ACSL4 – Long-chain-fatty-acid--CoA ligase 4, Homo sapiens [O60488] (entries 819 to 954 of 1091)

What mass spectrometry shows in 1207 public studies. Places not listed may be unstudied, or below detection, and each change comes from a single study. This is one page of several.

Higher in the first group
  EBV infection (2 days) vs uninfected [primary B cells isolated from human peripheral blood and cultured]: 1.7× (n=3)
  EBV infection (4 days) vs uninfected [primary B cells isolated from human peripheral blood and cultured]: 1.9× (n=3)
  EBV infection (7 days) vs uninfected [primary B cells isolated from human peripheral blood and cultured]: 1.6× (n=3)
  EBV infection (14 days) vs uninfected [primary B cells isolated from human peripheral blood and cultured]: 1.5× (n=3)
  adipogenic differentiation (14 days) vs undifferentiated [human bone marrow-derived mesenchymal stromal cells expanded in culture]: 4.4× (n=5)
  BT-549 triple-negative breast cancer cells vs non-tumorigenic MCF-10A cells [human BT-549 breast cancer cells vs human MCF-10A breast epithelial cells]: 1.7× (n=9)
  96 h after BCR stimulation vs before stimulation [primary chronic lymphocytic leukemia B cells from peripheral blood of patients, cultured ex vivo]: 1.8× (n=6)
  colon tumour vs non-tumour mucosa [extracellular vesicles isolated from the interstitium of human colon tissue]: 3.3× (n=10)
  colorectal cancer tumor vs adjacent normal tissue [colon tissue from colorectal cancer patients]: 2.6× (n=45)
  colorectal cancer vs adenoma [colorectal carcinoma tissue vs colorectal adenoma tissue]: 2× (n=30)
  colorectal adenocarcinoma vs matched benign colonic mucosa [colorectal adenocarcinoma tissue of colorectal cancer patients vs colonic mucosa of colorectal cancer patients]: 3.9× (n=15)
  1% O2 vs 20% O2 for 7 days [primary human coronary artery endothelial cells cultured for 7 days]: 1.5× (n=5)
  cortical organoids (IDMA medium) vs undifferentiated iPSCs [10-week cortical organoids differentiated from human induced pluripotent stem cells vs human induced pluripotent stem cells (UCLiOO017-A-1 line)]: 1.6× (n=3)
  cortical organoids (BrainPhys medium) vs undifferentiated iPSCs [10-week cortical organoids differentiated from human induced pluripotent stem cells vs human induced pluripotent stem cells (UCLiOO017-A-1 line)]: 1.7× (n=3)
  conversion into adipocyte-like cells vs non-converted fibroblasts [normal human dermal fibroblasts cultured in vitro]: 4.4× (n=6)
  14 days of differentiation (PBS) vs undifferentiated [human neural stem cells differentiated in culture for 14 days vs human neural stem cells in culture]: 2× (n=3)
  rosiglitazone vs solvent control [adipocytes differentiated in culture from stromal vascular fraction cells of human subcutaneous adipose tissue]: 6.2× (n=7)
  HSV-1 infection 36 h vs 0 h [human gingival fibroblasts cultured in vitro]: 1.9× (n=3)
  HSV-1 infection 48 h vs 0 h [human gingival fibroblasts cultured in vitro]: 1.8× (n=3)
  HSV-1 infection 72 h vs 0 h [human gingival fibroblasts cultured in vitro]: 1.9× (n=3)
  TM9SF2 knockdown vs non-targeting shRNA control [human H460 lung cancer cells]: 1.6× (n=3)
  IFNα2a vs untreated, in USP18 knockout [human HAP1 cells]: 1.7× (n=3)
  chloroquine vs untreated, both DDI2 knockout [human Hap1 cells]: 1.4× (n=2)
  gefitinib-resistant HCC827/GR vs parental HCC827 [human HCC827 lung adenocarcinoma cells]: 1.6× (n=3)
  AAV5 triple transfection (72 h) vs mock transfection [human FreeStyle 293-F (HEK293) suspension cells]: 1.6× (n=3)
  MFN2-FLAG re-expression vs MFN2 knockout [human HEK293 cells]: 1.6× (n=5)
  MG132 vs DMSO in cysteine-free medium [human HEK293T cells]: 1.6× (n=4)
  14 days on 2D polystyrene vs day 0 [CD34-positive hematopoietic stem cells from mobilized peripheral blood of healthy donors, expanded in vitro]: 4.7× (n=4)
  14 days on 3D PDMS scaffolds vs day 0 [CD34-positive hematopoietic stem cells from mobilized peripheral blood of healthy donors, expanded in vitro]: 3.6× (n=4)
  serum-free substitute vs fetal bovine serum at seeding, 2 weeks culture [3D spheroids of primary human hepatocytes]: quantified only in Serum-free week 2 (n=4)
  HCMV infection (72 h) vs mock, in wild-type cells [human HFF-1 foreskin fibroblasts]: 1.8× (n=4)
  sodium butyrate (0.5 mM, 5 days) vs undifferentiated [human HL-60 clone 15 cells]: 1.5× (n=4)
  sodium butyrate plus IL-5 (5 days) vs undifferentiated [human HL-60 clone 15 cells]: 2× (n=4)
  PSTK knockout vs wild type [human HT-1080 cells]: 1.7× (n=5)
  PSTK knockout vs wild type, both treated with BSO [human HT-1080 cells]: 1.5× (n=5)
  PHLDA1 silencing vs control shRNA [human IMR-32 neuroblastoma cells stably transduced with shRNA lentivirus]: 1.7× (n=5)
  Ngn2-induced neurons (18 days) vs hiPSCs [human hiPSC-derived Ngn2-induced neurons vs human hiPSCs]: 1.9× (n=2)
  day 40 neurons vs undifferentiated iPSCs [human iPSC-derived NGN2-induced glial-free excitatory neurons (igNeurons) differentiated from iPSCs]: 2.5× (n=3)
  IFNγ plus LPS vs IL-4 (48 h) [macrophages differentiated from human induced pluripotent stem cells]: 2.3× (n=3)
  LPS (24 h) vs unstimulated [human iPSC-derived macrophages (KOLF2 line) differentiated in culture]: 2.8× (n=3)
  LPS (100 ng/ml, 24 h) vs untreated [human iPSC-derived microglia from healthy control lines]: 16× (n=2, technical repeats)
  day 7 of neuronal differentiation vs undifferentiated iPSCs [human KOLF2.1J iPSCs differentiated into neurons in culture]: 2.4× (n=5)
  day 10 of neuronal differentiation vs undifferentiated iPSCs [human KOLF2.1J iPSCs differentiated into neurons in culture]: 2.1× (n=5)
  day 14 of neuronal differentiation vs undifferentiated iPSCs [human KOLF2.1J iPSCs differentiated into neurons in culture]: 2× (n=5)
  day 21 of neuronal differentiation vs undifferentiated iPSCs [human KOLF2.1J iPSCs differentiated into neurons in culture]: 2.1× (n=5)
  day 28 of neuronal differentiation vs undifferentiated iPSCs [human KOLF2.1J iPSCs differentiated into neurons in culture]: 1.8× (n=5)
  day 5 vs day 0 of doxycycline-induced NGN3 differentiation [human NGN3-inducible iPSC-derived neurons (NGN3m line) differentiated in culture]: 1.8× (n=3)
  day 5 vs day 3 of doxycycline-induced NGN3 differentiation [human NGN3-inducible iPSC-derived neurons (NGN3m line) differentiated in culture]: 2.4× (n=3)
  day 17 of differentiation vs day 0 iPSCs [human Ff-I01 iPSCs differentiated into hepatocyte-like cells in 2D culture]: 9.9× (n=2)
  day 21 of differentiation vs day 0 iPSCs [human Ff-I01 iPSCs differentiated into hepatocyte-like cells in 2D culture]: 7.4× (n=3)
  PMA vs untreated, in SNORD127-inactivated cells [human K562 cells with SNORD127 gene inactivated]: 1.6× (n=3)
  PMA vs untreated, in SNORD98-inactivated cells [human K562 cells with SNORD98 gene inactivated]: 1.9× (n=4)
  PMA vs untreated, in SNORD91A-inactivated cells [human K562 cells with SNORD91A gene inactivated]: 1.5× (n=4)
  imatinib-resistant ImR vs parental K562, both drug-free [human K562 chronic myeloid leukemia cells and their imatinib-resistant derivative ImR]: 2.8× (n=4)
  50 µM forskolin (24 h) vs ethanol solvent control [human KGN granulosa tumor cells]: 1.7× (n=3)
  hepatocellular carcinoma tumor vs adjacent non-tumor tissue [liver tissue from patients with hepatocellular carcinoma]: 11× (n=124)
  hepatocellular carcinoma vs intrahepatic cholangiocarcinoma on normal liver [fresh-frozen tumour tissue from patients with liver or bile duct cancers]: 2× (n=6)
  hepatocellular carcinoma tumor vs matched adjacent non-tumor tissue [liver tissue of hepatocellular carcinoma patients]: 12× (n=8)
  lymphocyte-rich hepatocellular carcinoma vs adjacent normal tissue [formalin-fixed paraffin-embedded liver tissue from patients with hepatocellular carcinoma]: 3.3× (n=13)
  hepatocellular carcinoma tumor vs adjacent non-tumorous liver [immune cell-depleted cell pellets (tumor, hepatocyte and stromal cells) from liver tissue of patients with hepatocellular carcinoma]: 4.7× (n=29)
  severe alcohol-related hepatitis vs healthy liver [RIPA-soluble protein fraction of human liver tissue]: 4.3× (n=11)
  day 15 of differentiation vs day 0, wild type [human LUHMES cells differentiated towards neurons in culture]: 4.5× (n=3)
  CL1-5 cell line vs CL1-0 cell line [membrane proteins from human lung adenocarcinoma cell lines]: 2.6× (n=3)
  M1 macrophages vs monocytes [monocyte-derived myeloid cells from healthy human blood donors vs monocytes from healthy human blood donors]: 2.2× (n=3)
  long-term estrogen-deprived (LTED) vs parental, both serum-starved and unstimulated [human MCF7 breast cancer cells]: quantified only in LTED 0 min (n=3)
  tamoxifen-resistant (TAMR) vs parental, both serum-starved and unstimulated [human MCF7 breast cancer cells]: quantified only in TAMR 0 min (n=3)
  long-term estrogen-deprived (LTED) cells in their own estrogen-free medium vs parental cells in normal medium [human MCF7 breast cancer cells]: quantified only in LTED (n=3)
  tamoxifen-resistant (TAMR) cells with 4-hydroxytamoxifen vs parental cells in normal medium [human MCF7 breast cancer cells]: quantified only in TAMR (n=3)
  long-term estrogen deprivation vs parental regular medium [human MCF7 breast cancer cells]: 18× (n=3)
  palbociclib (7 days) vs DMSO, in serum-containing medium [human MDA-MB-231 breast cancer cells]: 1.3× (n=2)
  MDA-MB-231 triple-negative breast cancer cells vs non-tumorigenic MCF-10A cells [human MDA-MB-231 breast cancer cells vs human MCF-10A breast epithelial cells]: 1.6× (n=9)
  M1 polarization (LPS + IFN-gamma) vs M2 polarization (IL-4 + IL-13) [in vitro polarized macrophages derived from blood monocytes of healthy donors]: 2.3× (n=3)
  CAF-induced MDSC vs immature dendritic cells [monocyte-derived myeloid cells from healthy human blood donors]: 2.2× (n=3)
  day 59 duct-like organoids vs day 13 pancreatic progenitors [pancreatic cells differentiated in vitro from human embryonic stem cell line HUES8]: 1.5× (n=3)
  5 uM brequinar (24 h) vs DMSO [human PaTu-8988T pancreatic cancer cells]: 1.3× (n=3)
  PC3 prostate cancer cells vs benign RWPE-1 cells, both in MEM [human PC3 prostate cancer cells vs human RWPE-1 benign prostate epithelial cells]: 1.7× (n=3)
  late-stage vs early-stage model [bioprinted 3D vascularized placenta barrier tissue models made from primary human trophoblasts and stroma cells]: 1.6× (n=3)
  signet ring carcinoma cells vs non-cancerous epithelial cells [laser-microdissected cells from formalin-fixed prostate tissue of a patient with signet ring cell carcinoma]: 2.7× (n=3)
  12 h after enzymatic dissociation vs undissociated monolayer [human induced pluripotent stem cell-derived retinal pigment epithelium monolayers]: 2× (n=3)
  48 h after enzymatic dissociation vs undissociated monolayer [human induced pluripotent stem cell-derived retinal pigment epithelium monolayers]: 2.5× (n=3)
  palbociclib alone (enlarged) vs palbociclib plus Torin1 for 6 days [human RPE1 cells arrested in G1 with palbociclib]: 1.5× (n=3)
  enlarged cells vs contact-inhibited cells, both in palbociclib for 6 days [human RPE1 cells arrested in G1 with palbociclib]: 1.4× (n=3)
  rosiglitazone vs DMSO (4 days) [in vitro differentiated human SGBS adipocytes]: 2.6× (n=4)
  10 µM TBBPS vs DMSO (4 days) [in vitro differentiated human SGBS adipocytes]: 1.8× (n=4)
  rosiglitazone vs DMSO (8 days) [in vitro differentiated human SGBS adipocytes]: 4.5× (n=3)
  10 µM TBBPS vs DMSO (8 days) [in vitro differentiated human SGBS adipocytes]: 2.1× (n=4)
  10 µM TCBPS vs DMSO (8 days) [in vitro differentiated human SGBS adipocytes]: 1.8× (n=4)
  retinoic acid in 10% FBS for 6 days vs undifferentiated [human SH-SY5Y neuroblastoma cells]: 1.9× (n=3)
  retinoic acid in 3% FBS for 6 days vs undifferentiated [human SH-SY5Y neuroblastoma cells]: 1.8× (n=3)
  2 days after wounding vs 1 day after wounding [full-thickness skin biopsies from leg wounds of healthy older adults]: 1.5× (n=14)
  7 days after wounding vs 1 day after wounding [full-thickness skin biopsies from leg wounds of healthy older adults]: 1.4× (n=14)
  chronic vs acute stimulation at day 8 [in vitro stimulated primary human T cells]: 2.2× (n=3)
  day 60 vs day 40 [intact dorsal forebrain-enriched telencephalic organoids grown from human H9 embryonic stem cells]: 1.4× (n=3)
  day 90 vs day 60 [intact dorsal forebrain-enriched telencephalic organoids grown from human H9 embryonic stem cells]: 1.4× (n=3)
  PMA (24 h) vs untreated, in CAPN2 knockout cells [human CAPN2-knockout THP-1 cells]: 1.9× (n=4)
  M1 polarisation (IFN-γ and LPS) vs unpolarised M0 [serum-free conditioned medium from PMA-differentiated human THP-1 macrophages]: 1.8× (n=3)
  LPS + IFNγ (48 h) vs PBS control [PMA-differentiated human THP-1 macrophages]: 2.1× (n=4)
  CPSF6 knockdown vs non-silencing control, both at 37 °C [human U-2 OS osteosarcoma cells]: 1.7× (n=4)
  CPSF6 knockdown vs non-silencing control, both at 32 °C [human U-2 OS osteosarcoma cells]: 1.6× (n=4)
  TBXT-inhibiting DARPin D4 vs control DARPin E3_5, both with non-targeting sgRNA [human UM-Chor1 chordoma cells expressing Cas9]: 2.1× (n=3)
  TBXT-inhibiting DARPin D4 vs control DARPin E3_5, both with IGFBP3 knockout [human UM-Chor1 chordoma cells expressing Cas9]: 1.8× (n=3)

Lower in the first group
  22Rv1 prostate cancer cells vs benign RWPE-1 cells, both in MEM [human 22Rv1 prostate cancer cells vs human RWPE-1 benign prostate epithelial cells]: 2.6× (n=3)
  ITM2B knockdown vs control [migrasomes purified from human 786-O renal carcinoma cells]: 1.7× (n=3)
  CR-1-31-B (10 nM, 36 h) vs DMSO [BRAF-inhibitor-resistant human A375R melanoma cells selected with PLX4032]: 1.8× (n=4)
  influenza A virus infection (18 h) vs mock [human A549 cells]: 2× (n=3)
  tubercidin vs DMSO, SARS-CoV-2 infected [human A549-ACE2 cells]: 1.6× (n=4)
  term vs second trimester gestation [extracellular vesicles isolated from human amniotic fluid]: 21× (n=6)
  LPS (24 h) vs untreated [differentiated polarized monolayers of human ARPE-19 cells]: 1.3× (n=3)
  100 µM paraquat (24 h) vs untreated [primary human brain microvascular endothelial cells expanded in culture]: 1.6× (n=3)
  day 43 vs day 0 of differentiation [human cerebral organoids derived from stem cells]: 1.7× (n=4)
  day 70 vs day 0 of differentiation [human cerebral organoids derived from stem cells]: 1.6× (n=4)
  day 120 vs day 0 of differentiation [human cerebral organoids derived from stem cells]: 1.9× (n=4)
  interferon gamma (600 ng/ml, 48 h) vs DMSO vehicle control [colorectal cancer patient-derived organoid cells expanded in culture]: 1.7× (n=3)
  PIM3 overexpression vs empty vector control [stably transduced human cultured cells]: 1.6× (n=3)
  Torin vs DMSO [cultured human cells (FamC set)]: 1.5× (n=4)
  30 days of differentiation vs undifferentiated stem cells [human neocortex-derived neuroepithelial stem cell cultures]: 5.1× (n=3)
  60 days of differentiation vs undifferentiated stem cells [human neocortex-derived neuroepithelial stem cell cultures]: 2.6× (n=3)
  90 days of differentiation vs undifferentiated stem cells [human neocortex-derived neuroepithelial stem cell cultures]: 2.5× (n=3)
  120 days of differentiation vs undifferentiated stem cells [human neocortex-derived neuroepithelial stem cell cultures]: 3.9× (n=2)
  embryoid bodies vs iPSCs [embryoid bodies differentiated from human hi12 iPSCs vs human hi12 induced pluripotent stem cells]: 1.3× (n=3)
  embryoid body differentiation vs undifferentiated stem cells [embryoid bodies differentiated from human H9 embryonic stem cells vs human H9 embryonic stem cells]: 1.6× (n=3)
  embryoid body differentiation vs undifferentiated stem cells [embryoid bodies differentiated from human HS980 embryonic stem cells vs human HS980 embryonic stem cells]: 2.1× (n=3)
  MFN2 knockout vs wild type [human HEK293 cells]: 1.6× (n=5)
  COX6B1 knockout vs wild type [human HEK293 cells]: 1.6× (n=3)
  chronic heat stress 39 °C for 1 day vs 37 °C, Hsp90α knockout [human HEK293T cells]: 1.6× (n=3)
  chronic heat stress 39 °C for 4 days vs 37 °C, Hsp90α knockout [human HEK293T cells]: 2.2× (n=3)
  chronic heat stress 39 °C for 4 days vs 37 °C, Hsp90β knockout [human HEK293T cells]: 2.2× (n=3)
  ATP5PD knockout vs wild type [human HEK293T cells]: 1.6× (n=3)
  miR-34a vs negative control siRNA [human HEK293T cells]: 1.5× (n=5)
  PNPLA3-I148M vs wild-type PNPLA3 [human Hep3B hepatoma cells with endogenous PNPLA3 (HiBiT-tagged)]: 1.3× (n=8)
  PNPLA3-I148M vs wild-type PNPLA3, both treated with oleic acid for 16 h [human Hep3B hepatoma cells with endogenous PNPLA3 (HiBiT-tagged)]: 1.4× (n=8)
  miR-940 overexpression vs control pre-miR transfection [human HT-1080 fibrosarcoma cells]: 5.3× (n=4)
  PHD2 and GSTP1 double knockout vs control [human HT29 colorectal cancer cells]: 1.8× (n=3)
  SARS-CoV infection (48 h) vs mock [human Huh7 hepatoma cells]: 1.4× (n=3)
  induced hepatocytes vs iPSCs, both control [induced hepatocytes differentiated from human iPSCs in culture vs human induced pluripotent stem cells]: 1.8× (n=5)
  day 4 vs day 0 of neuronal differentiation [H9 human embryonic stem cells differentiating into induced neurons by NGN2 induction]: 2.1× (n=2)